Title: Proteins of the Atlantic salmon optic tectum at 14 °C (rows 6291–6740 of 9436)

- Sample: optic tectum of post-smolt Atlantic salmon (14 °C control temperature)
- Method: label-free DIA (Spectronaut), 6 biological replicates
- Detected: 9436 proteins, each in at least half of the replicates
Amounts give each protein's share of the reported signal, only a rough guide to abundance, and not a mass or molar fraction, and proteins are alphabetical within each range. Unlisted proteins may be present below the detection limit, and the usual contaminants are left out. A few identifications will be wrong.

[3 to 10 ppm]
Symbol,Name
acaca,acetyl-CoA carboxylase
acsl4,Long-chain-fatty-acid--CoA ligase 4 isoform X1
AGAL,Alpha-galactosidase
angptl3,Angiopoietin-related protein 3
ankfy1,Rabankyrin-5 isoform X1
arf1l,ADP-ribosylation factor
arfgef2,Brefeldin A-inhibited guanine nucleotide-exchange protein 2 isoform X1
ARL8B,ADP-ribosylation factor-like protein 8B
ATG4B,Cysteine protease
BUP1,Beta-ureidopropionase
bysl,Bystin
ccdc93,Coiled-coil domain-containing protein 93
cdc73,Parafibromin
cecr1,adenosine deaminase
cisd2b,CDGSH iron-sulfur domain-containing protein 2B
ckap5,Cytoskeleton-associated protein 5
CL005,"fructose-2,6-bisphosphate 2-phosphatase"
COMD3,COMM domain-containing protein 3
COMD7,COMM domain-containing protein 7
commd9,COMM domain-containing protein 9 isoform X1
cpne2,Copine-2 isoform X1
cpsf4,Cleavage and polyadenylation specificity factor subunit 4
CXB1,Gap junction protein
DAPK3,Death-associated protein kinase 3
DBLOH,Direct IAP-binding protein with low pI
DCNL1,DCN1-like protein
dhx36,RNA helicase
dlgap3,Disks large-associated protein 3
dnajc9,DnaJ homolog subfamily C member 9
drap1,Dr1-associated corepressor isoform X1
DYR,dihydrofolate reductase
EXOC8,Exocyst complex component 8
EXOS6,Exosome complex exonuclease MTR3
fam171a1,protein FAM171A1
fgfr2,Fibroblast growth factor receptor
fig4,Polyphosphoinositide phosphatase
FL2D,Pre-mRNA-splicing regulator WTAP
FLJXX,Sugar kinase FLJ10986 homolog
gmpr,GMP reductase
GNA13,Guanine nucleotide-binding protein alpha-13 subunit
golga4,Golgin subfamily A member 4 isoform X1
gpc2,Glypican-2 isoform X1
grin2b,Glutamate receptor
gtpbp3,"tRNA modification GTPase GTPBP3, mitochondrial isoform X1"
habp2,Hyaluronan-binding protein 2 isoform X1
heatr5a,HEAT repeat-containing protein 5A isoform X1
hectd1,E3 ubiquitin-protein ligase
hnmt,Histamine N-methyltransferase isoform X1
HNMT,Histamine N-methyltransferase
hpca,Neuron-specific calcium-binding protein hippocalcin
hypk,Huntingtin-interacting protein K
ids,Iduronate 2-sulfatase isoform X1
igbp1,Immunoglobulin-binding protein 1
ints9,Integrator complex subunit 9
IPYR2,inorganic diphosphatase
itih2,Inter-alpha-trypsin inhibitor heavy chain H2
kcnj3,G protein-activated inward rectifier potassium channel 1
kiaa1033,WASH complex subunit 7 isoform X1
LGMN,Legumain
lmf1,Lipase maturation factor
LOC100136478,Alpha-amylase
LOC100380870,Superkiller viralicidic activity 2-like 2
LOC106560380,Rho GTPase-activating protein 39-like isoform X1
LOC106560533,Myomegalin-like isoform X1
LOC106560576,Nuclear receptor subfamily 2 group F member 6-like isoform X1
LOC106560748,Unconventional myosin-IXa-like isoform X1
LOC106560827,Ran-binding protein 10-like isoform X1
LOC106561011,Ferritin
LOC106561110,Heat shock factor-binding protein 1-like
LOC106561255,IQ motif and SEC7 domain-containing protein 3-like isoform X1
LOC106561286,non-specific serine/threonine protein kinase
LOC106561348,Hypoxanthine-guanine phosphoribosyltransferase-like isoform X1
LOC106561621,Spermatid perinuclear RNA-binding protein
LOC106561754,Eukaryotic translation initiation factor 3 subunit J
LOC106561875,WD repeat-containing protein 43-like
LOC106562166,Leucine zipper protein 1-like
LOC106562515,RILP-like protein 1 isoform X1
LOC106563041,AP-3 complex subunit beta
LOC106563168,Crk-like protein
LOC106563397,Gamma-aminobutyric acid receptor subunit beta-4-like isoform X1
LOC106563427,Disks large homolog 4-like isoform X1
LOC106563648,Neurobeachin-like isoform X1
LOC106563698,Complement C2
LOC106563756,Putative monooxygenase p33MONOX
LOC106564143,Ankyrin repeat and LEM domain-containing protein 2-like
LOC106564425,GTP-binding protein 1-like
LOC106564680,Uncharacterized protein C16orf45 homolog isoform X1
LOC106564724,protein kinase C
LOC106565028,Ras-related protein Rab-36-like isoform X1
LOC106565113,Retinoblastoma-binding protein 5 isoform X1
LOC106565194,Neuroendocrine convertase 1
LOC106565202,Syntaxin-18
LOC106565276,Alpha-1-syntrophin-like isoform X1
LOC106565337,Double-stranded RNA-binding protein Staufen homolog 1-like isoform X1
LOC106565433,Leucine-rich repeat flightless-interacting protein 1-like isoform X1
LOC106565475,Uncharacterized protein LOC106565475
LOC106565912,Astrotactin-2-like
LOC106566198,Podocalyxin-like protein 2
LOC106566370,RIMS-binding protein 2-like isoform X1
LOC106566502,Metabotropic glutamate receptor 6-like
LOC106566522,Potassium voltage-gated channel subfamily D member 3-like
LOC106566602,Protein FAM208A-like isoform X1
LOC106566909,Complement receptor type 2-like isoform X1
LOC106566993,Differentially expressed in FDCP 6 homolog
LOC106567220,YTH domain-containing family protein
LOC106567250,5'-nucleotidase domain-containing protein 2-like
LOC106567286,Protein anoxia up-regulated-like
LOC106567672,Cell surface glycoprotein MUC18-like isoform X1
LOC106567699,NADPH--cytochrome P450 reductase
LOC106567722,Centromere/kinetochore protein zw10 homolog
LOC106567970,"A-kinase anchor protein 10, mitochondrial-like isoform X1"
LOC106568406,Superkiller viralicidic activity 2-like 2 isoform X1
LOC106568497,Probable E3 ubiquitin-protein ligase HERC1
LOC106568554,Protein Hook homolog 3-like
LOC106568661,"Tetratricopeptide repeat protein 19, mitochondrial-like"
LOC106568669,ATP-binding cassette sub-family F member 2-like
LOC106568715,Low-density lipoprotein receptor-related protein 8-like isoform X1
LOC106568749,F-box-like/WD repeat-containing protein TBL1XR1
LOC106568818,Noelin-like isoform X1
LOC106568821,Receptor-type tyrosine-protein phosphatase N2-like isoform X1
LOC106568870,5'-3' exoribonuclease 1
LOC106569067,Laminin subunit gamma-1-like
LOC106569216,Exocyst complex component 3-like
LOC106569223,Catenin delta-2-like isoform X1
LOC106569427,Protein arginine N-methyltransferase 5
LOC106569610,Caytaxin-like isoform X1
LOC106569634,Cullin-3-like
LOC106569734,BAG family molecular chaperone regulator 1
LOC106569754,DnaJ homolog subfamily B member 4-like
LOC106569771,Lamin-A-like
LOC106569790,GPI-anchor transamidase
LOC106569797,Sodium channel protein
LOC106570038,Protein argonaute-4
LOC106570064,Chloride intracellular channel protein
LOC106570114,Ubiquitin-associated protein 2-like isoform X1
LOC106570400,CUB and sushi domain-containing protein 3-like isoform X1
LOC106570595,Protein SET-like
LOC106570721,Histone-binding protein RBBP4-like
LOC106571008,Protein FAM167A-like
LOC106571089,Protein max-like
LOC106571253,Apical junction component 1 homolog
LOC106571345,Midasin-like
LOC106571457,CD2-associated protein-like isoform X1
LOC106571568,Ena/VASP-like protein isoform X1
LOC106571651,Phospholipase DDHD1-like isoform X1
LOC106571805,Long-chain fatty acid transport protein 6-like isoform X1
LOC106571892,"FYVE, RhoGEF and PH domain-containing protein 3-like isoform X1"
LOC106571978,Serine/threonine-protein kinase Sgk2-like
LOC106571994,UPF0688 protein C1orf174 homolog
LOC106572530,Diacylglycerol kinase
LOC106572712,Neural cell adhesion molecule L1-like isoform X1
LOC106572920,Methyl-CpG-binding protein 2-like isoform X1
LOC106573194,Protein C12orf4 homolog
LOC106573218,Alpha-parvin-like
LOC106573516,Pro-cathepsin H-like
LOC106573518,Maestro heat-like repeat-containing protein family member 1
LOC106573964,Glutamate receptor
LOC106574219,receptor protein-tyrosine kinase
LOC106574515,UDP-glucose:glycoprotein glucosyltransferase 1-like isoform X1
LOC106574765,Kinesin heavy chain isoform 5C-like
LOC106574897,Phosphorylase b kinase regulatory subunit
LOC106574913,Protocadherin-17-like
LOC106575044,Nucleolar protein 58-like
LOC106575187,CLIP-associating protein 1-like isoform X1
LOC106575249,Cytoplasmic protein
LOC106575371,Phosphatidylinositol 4-phosphate 5-kinase type-1 alpha-like
LOC106576657,ELKS/Rab6-interacting/CAST family member 1-like
LOC106576802,Regulator of microtubule dynamics protein 2-like isoform X1
LOC106576818,Sorbin and SH3 domain-containing protein 1-like
LOC106576879,Kinesin light chain
LOC106577168,Solute carrier family 22 member 7-like isoform X1
LOC106577482,Protocadherin-7-like isoform X1
LOC106577688,Fragile X mental retardation syndrome-related protein 1-like isoform X1
LOC106577883,Carboxylic ester hydrolase
LOC106577942,FACT complex subunit
LOC106578100,non-specific serine/threonine protein kinase
LOC106578219,Coiled-coil domain-containing protein 171-like
LOC106578283,DCN1-like protein
LOC106578314,Angiotensin-converting enzyme
LOC106578468,U2 snRNP-associated SURP motif-containing protein-like isoform X1
LOC106578486,ATP-binding cassette sub-family D member 3-like
LOC106578855,Dual specificity mitogen-activated protein kinase kinase 4-like
LOC106578982,Retinol-binding protein 4-B
LOC106578992,procollagen-proline 4-dioxygenase
LOC106579059,Protein ADP-ribosylarginine hydrolase-like
LOC106579406,Serine/threonine-protein kinase TAO2-like isoform X1
LOC106579455,non-specific protein-tyrosine kinase
LOC106579585,Clavesin-1-like
LOC106579624,Importin-4-like isoform X1
LOC106579633,Nectin-1-like
LOC106580104,HECT-type E3 ubiquitin transferase
LOC106580171,Glutamate receptor
LOC106580350,Selenoprotein M-like
LOC106580575,BAG family molecular chaperone regulator 4-like
LOC106580607,E3 ubiquitin-protein ligase TRIM11-like
LOC106580679,Lamin-A-like
LOC106580693,Regulator of G-protein signaling 7-binding protein A-like
LOC106580752,CAP-Gly domain-containing linker protein 3-like isoform X1
LOC106580786,Unconventional myosin-Ic-like isoform X2
LOC106580829,Zinc finger FYVE domain-containing protein 1-like
LOC106581002,Complement C4-B-like
LOC106581139,52 kDa repressor of the inhibitor of the protein kinase-like
LOC106581236,"KH domain-containing, RNA-binding, signal transduction-associated protein 1-like isoform X1"
LOC106581263,"A-kinase anchor protein 1, mitochondrial-like"
LOC106581494,Signal recognition particle receptor subunit beta
LOC106581848,Uncharacterized protein zgc:136439
LOC106582457,Serine/threonine-protein kinase 24-like
LOC106582526,Fibronectin
LOC106582878,Host cell factor 1-like isoform X1
LOC106582955,Voltage-gated potassium channel subunit beta-1
LOC106582972,4'-phosphopantetheine phosphatase
LOC106583016,Signal peptidase complex subunit 1
LOC106583103,Rootletin-like isoform X1
LOC106583104,Adaptin ear-binding coat-associated protein 2-like isoform X1
LOC106583158,Extended synaptotagmin-1-like isoform X1
LOC106583527,Uncharacterized protein LOC106583527
LOC106583676,Phosphorylated CTD-interacting factor 1-like
LOC106583731,Metabotropic glutamate receptor 7-like
LOC106583779,"Phosphatidate cytidylyltransferase, mitochondrial"
LOC106583936,Ataxin-2-like protein
LOC106584137,Plasminogen activator inhibitor 1 RNA-binding protein-like isoform X1
LOC106584375,DNA-binding protein RFX2 isoform X1
LOC106584443,CUGBP Elav-like family member 5 isoform X1
LOC106584474,Plexin-B2-like
LOC106584899,DNA-directed RNA polymerase III subunit RPC6
LOC106584997,MORC family CW-type zinc finger protein 2A-like
LOC106585031,"28S ribosomal protein S36, mitochondrial-like isoform X1"
LOC106585041,Ras GTPase-activating-like protein IQGAP1 isoform X1
LOC106585218,Calmodulin-regulated spectrin-associated protein 1-B-like isoform X1
LOC106585282,CAP-Gly domain-containing linker protein 1-like isoform X1
LOC106585567,Leucine-rich repeat LGI family member 3-like
LOC106585679,Probable helicase with zinc finger domain isoform X1
LOC106585793,Protein FAM172A-like
LOC106585853,Ataxin-2-like isoform X1
LOC106585918,Amino acid transporter
LOC106586186,Anion exchange protein
LOC106586202,non-specific serine/threonine protein kinase
LOC106586434,Low-density lipoprotein receptor-related protein 1B-like isoform X1
LOC106586438,"Trans-1,2-dihydrobenzene-1,2-diol dehydrogenase-like"
LOC106586472,Regulating synaptic membrane exocytosis protein 1-like
LOC106586497,Myosin-9-like
LOC106586504,"Neuroligin-4, X-linked-like isoform X1"
LOC106586720,SPRY domain-containing protein 7
LOC106586754,Serine protease 33-like
LOC106586907,Neuropathy target esterase-like isoform X1
LOC106587368,EVI5-like protein isoform X1
LOC106587490,60S acidic ribosomal protein P2
LOC106587571,HEAT repeat-containing protein 3-like isoform X1
LOC106588060,Golgi apparatus protein 1
LOC106588091,THO complex subunit 4-like
LOC106588187,Regulation of nuclear pre-mRNA domain-containing protein 2-like
LOC106588237,Sodium channel subunit beta-1-like
LOC106588342,Protein prune homolog isoform X1
LOC106588611,Nuclear migration protein nudC
LOC106588642,Transcription initiation factor TFIID subunit 5-like
LOC106588853,MAGUK p55 subfamily member 6-like isoform X1
LOC106589364,Glutamate receptor
LOC106589414,Inactive ubiquitin carboxyl-terminal hydrolase 54-like isoform X1
LOC106589788,Dystonin-like
LOC106590161,Progressive ankylosis protein homolog B-like isoform X1
LOC106590164,"Arf-GAP with SH3 domain, ANK repeat and PH domain-containing protein 1-like isoform X1"
LOC106590200,ADP-ribosyl cyclase/cyclic ADP-ribose hydrolase
LOC106590428,Actin-related protein 3B-like
LOC106590443,Phospholipid-transporting ATPase
LOC106590542,Contactin-associated protein-like 2
LOC106590752,Nuclear factor 1 X-type-like
LOC106591178,Serine/threonine-protein kinase WNK1-like
LOC106591425,Serine hydroxymethyltransferase
LOC106592011,Receptor-type tyrosine-protein phosphatase O-like
LOC106592127,Protein kinase C alpha type-like
LOC106592356,Metabotropic glutamate receptor 5-like
LOC106592420,Coiled-coil and C2 domain-containing protein 1A-like
LOC106592595,OCIA domain-containing protein 1
LOC106593344,Microtubule-associated tumor suppressor candidate 2-like
LOC106593433,Protein NLRC3-like
LOC106593633,Dynactin subunit 1-like
LOC106593800,Serum deprivation-response protein-like
LOC106593832,protocadherin-17-like
LOC106593927,Uncharacterized protein
LOC106594168,Cytochrome P450 3A27
LOC106594447,UDP-glucose 6-dehydrogenase-like
LOC106594733,Protein kinase C gamma type-like
LOC106594776,Vacuolar protein sorting-associated protein 8 homolog
LOC106595282,Rab-3A-interacting protein-like
LOC106595381,Lysosomal alpha-glucosidase-like isoform X1
LOC106597151,Inositol-tetrakisphosphate 1-kinase-like
LOC106597282,Leucine-rich repeat-containing protein 16A-like
LOC106597893,"NACHT, LRR and PYD domains-containing protein 12-like"
LOC106598452,Phosphodiesterase
LOC106598656,Coagulation factor XIII B chain-like isoform X1
LOC106598827,Receptor-interacting serine/threonine-protein kinase 2-like isoform X1
LOC106599054,Coatomer subunit beta'
LOC106599064,choline-phosphate cytidylyltransferase
LOC106599443,Armadillo repeat-containing protein 1
LOC106599779,Voltage-dependent R-type calcium channel subunit alpha-1E-like isoform X1
LOC106600051,CUGBP Elav-like family member 5 isoform X1
LOC106600517,Ran-binding protein 3-like isoform X1
LOC106600572,Calmodulin-regulated spectrin-associated protein 2-like isoform X1
LOC106600586,Microtubule-associated protein 6 homolog isoform X1
LOC106600633,Ras-related protein Rab-28 isoform X2
LOC106600742,Protein spinster homolog 1-like
LOC106600808,Zinc finger protein 91-like isoform X1
LOC106600844,Coatomer subunit zeta
LOC106601024,Phosphoinositide phospholipase C
LOC106601275,Retinol dehydrogenase 8-like
LOC106601607,STE20-related kinase adapter protein alpha-like isoform X1
LOC106601683,Ankyrin repeat domain-containing protein 40-like
LOC106602080,Smith-Magenis syndrome chromosomal region candidate gene 8 protein-like
LOC106602305,PC4 and SFRS1-interacting protein-like
LOC106602556,Protocadherin Fat 1-like isoform X1
LOC106602765,F-box only protein 41-like
LOC106603090,Radial spoke head protein 6 homolog A-like
LOC106603103,WD repeat-containing protein 44
LOC106603134,Vacuolar protein sorting-associated protein 51 homolog
LOC106603327,Non-histone chromosomal protein HMG-14A-like
LOC106603355,AFG1 like ATPase a isoform X1
LOC106603440,Transducin beta-like protein 2
LOC106603701,"Myb-related transcription factor, partner of profilin-like"
LOC106603736,Hepatocyte cell adhesion molecule-like
LOC106603834,Solute carrier family 22 member 5-like isoform X1
LOC106604087,Plastin-3-like
LOC106604358,MORC family CW-type zinc finger protein 3-like isoform X1
LOC106604462,Ecto-NOX disulfide-thiol exchanger 2-like isoform X1
LOC106604472,Sidoreflexin
LOC106604562,Leucine-rich repeat and immunoglobulin-like domain-containing nogo receptor-interacting protein 2 isoform X1
LOC106604622,Protocadherin Fat 4-like
LOC106604679,Neuronal acetylcholine receptor subunit beta-2-like
LOC106604683,Uncharacterized protein si:ch211-175m2.5
LOC106604779,Solute carrier family 25 member 51-like
LOC106604847,Insulin-degrading enzyme-like isoform X2
LOC106604877,Protocadherin beta-16-like
LOC106604909,glutamine--fructose-6-phosphate transaminase (isomerizing)
LOC106604925,Receptor expression-enhancing protein
LOC106605059,Eukaryotic translation initiation factor 3 subunit E
LOC106605093,Peroxisomal targeting signal 1 receptor-like isoform X1
LOC106605129,MAP7 domain-containing protein 1-like isoform X1
LOC106605136,Ras-related GTP-binding protein
LOC106605301,Uncharacterized protein LOC106605301
LOC106605548,Oxidation resistance protein 1-like
LOC106605594,Zinc finger protein 628-like
LOC106605724,Zinc-binding protein A33-like
LOC106605838,Leucine-rich repeat-containing protein 73-like isoform X1
LOC106605968,Maestro heat-like repeat-containing protein family member 1
LOC106606009,Protein S100
LOC106606025,Maestro heat-like repeat-containing protein family member 1
LOC106606196,Monocarboxylate transporter 4-like
LOC106606200,COP9 signalosome complex subunit 1-like isoform X1
LOC106606828,Lipid phosphate phosphohydrolase 3-like
LOC106607096,WW domain-binding protein 11-like
LOC106607164,Ran GTPase-activating protein 1-like isoform X1
LOC106607281,ATP-citrate synthase
LOC106607427,Procollagen galactosyltransferase 1-like
LOC106607578,Tau-tubulin kinase 2-like isoform X1
LOC106607755,protein-tyrosine-phosphatase
LOC106608384,Transmembrane protein 214-like isoform X1
LOC106608688,Neurexin-1-like isoform X1
LOC106608762,DNA helicase
LOC106608946,Neurosecretory protein VGF-like isoform X1
LOC106608959,Tudor domain-containing protein 7B-like isoform X1
LOC106608997,Probable low-specificity L-threonine aldolase 2
LOC106609224,Non-muscle caldesmon-like isoform X1
LOC106609299,Filamin-C-like isoform X1
LOC106609499,Eukaryotic peptide chain release factor GTP-binding subunit ERF3A-like
LOC106609530,Periodic tryptophan protein 1 homolog
LOC106609556,Serine/threonine-protein phosphatase CPPED1
LOC106609974,Programmed cell death protein 4
LOC106610788,Protein SCAF8-like isoform X1
LOC106610789,rRNA adenine N(6)-methyltransferase
LOC106610942,Transmembrane protein KIAA1109 homolog isoform X1
LOC106611148,Neurexin-1a isoform X1
LOC106611219,Endoplasmic reticulum lectin
LOC106611317,Metabotropic glutamate receptor 1-like isoform X1
LOC106611323,Nesprin-1-like isoform X1
LOC106611478,Zinc finger FYVE domain-containing protein 26
LOC106611634,Nuclear cap-binding protein subunit 1-like isoform X1
LOC106611932,Receptor expression-enhancing protein
LOC106612032,phosphatidylinositol-3-phosphatase
LOC106612408,RUN and FYVE domain-containing protein 2-like isoform X1
LOC106612453,Dedicator of cytokinesis protein 10-like isoform X1
LOC106612568,Arf-GAP domain and FG repeat-containing protein 1-like isoform X1
LOC106612933,Replication protein A subunit
LOC106613116,Cell division cycle and apoptosis regulator protein 1-like isoform X1
LOC106613135,receptor protein-tyrosine kinase
LOC106613225,WASH complex subunit FAM21-like isoform X1
LOC106613240,Rho guanine nucleotide exchange factor 17-like isoform X1
LOC106613514,RNA-binding protein 25-like
LOC106613672,Coatomer subunit epsilon
LOC106613800,Transducin-like enhancer protein 4 isoform X1
LOC106613935,Kininogen-1-like
LOC106613940,Dedicator of cytokinesis protein 1-like
lrrfip2,Leucine-rich repeat flightless-interacting protein 2 isoform X1
lyrm7,Complex III assembly factor LYRM7
MCM3,DNA replication licensing factor MCM3
med23,Mediator of RNA polymerase II transcription subunit 23
MGR2,Reactive oxygen species modulator 1
mkk6b,MAPK kinase 6b
mrpl3,"39S ribosomal protein L3, mitochondrial"
ncbp2,Nuclear cap-binding protein subunit 2
NCCRP-1,F-box only protein 50
nid2,Nidogen-2 isoform X1
NPC2,NPC intracellular cholesterol transporter 2
nr2f2,COUP transcription factor 2 isoform X1
nt5e,5'-nucleotidase
NXF1,Nuclear RNA export factor 1
paox,Peroxisomal N(1)-acetyl-spermine/spermidine oxidase
pcmtd1,Protein-L-isoaspartate O-methyltransferase domain-containing protein 1
pdli2,PDZ and LIM domain protein 2 isoform X2
pfas,phosphoribosylformylglycinamidine synthase
ppip5k2,Inositol hexakisphosphate and diphosphoinositol-pentakisphosphate kinase
ppp1r21,Protein phosphatase 1 regulatory subunit 21
PRPS2,Ribose-phosphate pyrophosphokinase 2
PSMD9,26S proteasome non-ATPase regulatory subunit 9
ptcd3,"pentatricopeptide repeat domain-containing protein 3, mitochondrial"
pycrl,Pyrroline-5-carboxylate reductase
PYR5,Uridine 5'-monophosphate synthase
ranbp9,Ran-binding protein 9 isoform X1
rapgef2,Rap guanine nucleotide exchange factor 2 isoform X1
rexo2,"Oligoribonuclease, mitochondrial"
rfc3,Replication factor C subunit 3 isoform X1
RIOK3,Serine/threonine-protein kinase RIO3
RM02,"39S ribosomal protein L2, mitochondrial"
RPAB2,"DNA-directed RNA polymerases I, II, and III subunit RPABC2"
SENP8,Sentrin-specific protease 8
sepw1,Selenoprotein W
SERPH,Serpin H1
serpind1,Heparin cofactor 2
SFXN4,Sideroflexin-4
shank3,SH3 and multiple ankyrin repeat domains protein 3
slc25a15,Mitochondrial ornithine transporter 1
smg9,Nonsense-mediated mRNA decay factor SMG9
SMU1,WD40 repeat-containing protein SMU1
snx25,Sorting nexin-25 isoform X1
SODE,Superoxide dismutase
sorcs2,VPS10 domain-containing receptor SorCS2 isoform X1
STA5B,Signal transducer and activator of transcription
STAT1,Signal transducer and activator of transcription
syk,Tyrosine-protein kinase
tau,Microtubule-associated protein
tmem201,Transmembrane protein 201 isoform X1
TMM43,Transmembrane protein 43
trabd,TraB domain-containing protein isoform X1
tubgcp3,Gamma-tubulin complex component
use1,Vesicle transport protein USE1
vipas39,Spermatogenesis-defective protein 39 homolog
VP37A,Vacuolar protein sorting-associated protein 37A
VPS25,Vacuolar protein-sorting-associated protein 25
wdr4,tRNA (guanine-N(7)-)-methyltransferase non-catalytic subunit WDR4
wdr7,WD repeat-containing protein 7
wdr70,WD repeat-containing protein 70
YOY6,E3 ubiquitin-protein ligase KCMF1